Psen2, Presenilin-2, Mus musculus

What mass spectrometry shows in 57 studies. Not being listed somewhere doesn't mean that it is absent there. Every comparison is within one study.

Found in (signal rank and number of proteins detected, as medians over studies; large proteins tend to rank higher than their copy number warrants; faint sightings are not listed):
• mast cells [rank 1800 of 6600 (1 study)]
• pancreas [rank 2100 of 7900 (1 study)]
• splenic red pulp macrophages [rank 2100 of 6400 (1 study)]
• gonadal white adipocytes [rank 2800 of 7600 (1 study)]
• bone marrow-derived macrophages [rank 2400 of 5100 (5 studies, 2100 to 3900)]
• small cell lung cancer cells [rank 2600 of 5700 (1 study)]
• liver-recruited macrophages [rank 2500 of 4600 (1 study)]
• J774A.1 cells [rank 2900 of 5900 (1 study)]
• immortalized bone marrow-derived macrophages [rank 3000 of 6300 (1 study)]
• peritoneal macrophages [rank 3400 of 6800 (1 study)]
• nucleus pulposus [rank 2900 of 4300 (1 study)]
• BV-2 cells [rank 3500 of 6200 (3 studies, 2900 to 4600)]
• liver [rank 3800 of 7200 (10 studies, middle half 3000 to 4500)]
• hepatoma cells [rank 4200 of 8600 (1 study)]
• pancreatic islets [rank 4000 of 7200 (2 studies, 3400 to 4600)]
• cancer-associated fibroblasts [rank 3500 of 5500 (1 study)]
• BMA3.1A7 cells [rank 3600 of 5500 (1 study)]
• kidney [rank 3900 of 6200 (4 studies, 2300 to 4900)]
• retina [rank 4300 of 7300 (1 study)]
• brain [rank 4200 of 6800 (2 studies, 3800 to 4500)]
• RAW264.7 cells [rank 4000 of 6200 (1 study)]
• cultured microglia [rank 4300 of 7000 (1 study)]
• adipose tissue [rank 4200 of 6500 (1 study)]
• spinal cord macrophages [rank 4800 of 8400 (1 study)]
• lung [rank 4300 of 6300 (1 study)]
• IMG microglial cells [rank 4800 of 7700 (2 studies, 4400 to 5200)]
• podocytes [rank 4700 of 7400 (1 study)]
• B cells [rank 4900 of 7500 (1 study)]
• Th2 cells [rank 4900 of 7100 (1 study)]
• MIN6 cells [rank 5700 of 8300 (1 study)]

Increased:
• membrane fraction of bone marrow cells from INR leukemic mice co-cultured with bone marrow endothelial cells; Compound 27 Elovl1 inhibitor (7 days) vs vehicle: 2-fold (n=3)
• mouse embryonic fibroblasts and early iPSC colonies during reprogramming with Yamanaka factors; CYLD-deficient vs wild-type, day 3 of reprogramming: 1.6-fold (n=3)
• mouse EPP2 pancreatic cancer cells with doxycycline-induced Cas9; Ctu1 knockout vs control, both with 50 nM rapamycin: 2.1-fold (n=5)
• liver of adult male CD2F1 mice; C26 tumour-bearing cachexia vs PBS control, both vehicle-treated: 2.1-fold (n=4)
• cultured primary mouse mast cells; IgE and IL-4 vs untreated: 1.7-fold (n=4)
• oocytes isolated from mouse ovaries; postnatal day 5 vs day 2: 4-fold (n=6)
• phagosomes isolated from RAW264.7 mouse macrophages; IFN-γ activation vs resting: 3.6-fold (n=3)

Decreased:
• liver of male C57BL/6 mice; NPLC0393 vs no NPLC0393, both with CCl4: 1.4-fold (n=3)
• pancreas of mice; cerulein-induced acute pancreatitis vs sham: 1.6-fold (n=6)

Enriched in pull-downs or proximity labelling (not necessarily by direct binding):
• anti-HA pull-downs from immortalized mouse embryonic fibroblasts; LysoTag lysosome IP vs mock IP, VPS35 D620N: 15-fold (n=6)
• anti-HA pull-downs from homozygous VPS35 D620N knock-in mouse embryonic fibroblasts; LysoTag lysosome IP vs mock IP: 8.7-fold (n=6)
• lysosome immunoprecipitates from liver of adult mice; LysoTag (L+) lysosome IP vs control (L-) IP: 41-fold (n=3)
• anti-HA lysosome immunoprecipitates from mouse Neuro-2a neuroblastoma cells; TMEM192-3xHA anti-HA LysoIP vs untagged background, cells without human APOE: 25-fold (n=3)
• anti-HA lysosome immunoprecipitates from mouse Neuro-2a neuroblastoma cells; TMEM192-3xHA anti-HA LysoIP vs untagged background, cells expressing human APOE3: 16-fold (n=3)
• anti-HA lysosome immunoprecipitates from mouse Neuro-2a neuroblastoma cells; TMEM192-3xHA anti-HA LysoIP vs untagged background, cells expressing human APOE4: 50-fold (n=3)

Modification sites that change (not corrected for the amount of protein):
• S19 phosphorylation (Q61144): mouse Ba/F3 pro-B cells expressing JAK2; JAK2 V617F vs wild-type JAK2, both untreated: 2.7-fold higher (n=4)
• S22 phosphorylation (Q61144): mouse 3T3-L1 adipocytes differentiated in culture; TNF vs untreated, both insulin-stimulated: 11-fold lower (n=4)
• S22 phosphorylation (Q61144): mouse Ba/F3 pro-B cells expressing JAK2; JAK2 V617F vs wild-type JAK2, both untreated: 3.2-fold higher (n=4)
• S22 phosphorylation (Q61144): mouse Ba/F3 pro-B cells expressing JAK2; ruxolitinib and EPO vs EPO alone, wild-type JAK2: 1.8-fold higher (n=4)
• S25 phosphorylation (Q61144): mouse Ba/F3 pro-B cells expressing JAK2; JAK2 V617F vs wild-type JAK2, both untreated: quantified only in V617F untreated (n=4)
• S25 phosphorylation (Q61144): mouse Ba/F3 pro-B cells expressing JAK2 V617F; MEK inhibitor vs DMSO: 1.8-fold lower (n=4)
• S28 phosphorylation (Q61144): mouse 3T3-L1 adipocytes differentiated in culture; dexamethasone vs untreated, both insulin-stimulated: 2.5-fold lower (n=4)
• S52 phosphorylation (Q61144): mouse 3T3-L1 adipocytes differentiated in culture; dexamethasone vs untreated, both insulin-stimulated: 1.8-fold lower (n=4)
• S52 phosphorylation (Q61144): mouse 3T3-L1 adipocytes differentiated in culture; dexamethasone vs untreated, both unstimulated: 2.2-fold lower (n=4)
• S52 phosphorylation (Q61144): quiescent primary lung fibroblasts from mice, grown to confluence in culture; 450 mOsm/l medium vs 350 mOsm/l control, both at 37 °C: 1.5-fold higher (n=2)
• S52 phosphorylation (Q61144): quiescent primary lung fibroblasts from mice, grown to confluence in culture; 32 °C vs 37 °C, both in 350 mOsm/l medium: 2.3-fold higher (n=2)
• S52 phosphorylation (Q61144): mouse NMuMG mammary epithelial cells stably expressing the indicated construct; Fgfr2 lacking exon 18 overexpression vs GFP: 1.7-fold lower (n=4)
• S52 phosphorylation (Q61144): mouse NMuMG mammary epithelial cells stably expressing the indicated construct; Fgfr2 lacking exon 18 vs full-length Fgfr2: 1.7-fold lower (n=4)
• S52 phosphorylation (Q61144): mouse NMuMG mammary epithelial cells stably expressing the indicated construct; Fgfr2 lacking exon 18 fused to Bicc1 vs full-length Fgfr2 fused to Bicc1: 1.5-fold lower (n=3)
• T80 phosphorylation (Q61144): mouse 3T3-L1 adipocytes differentiated in culture; dexamethasone vs untreated, both unstimulated: 3-fold lower (n=4)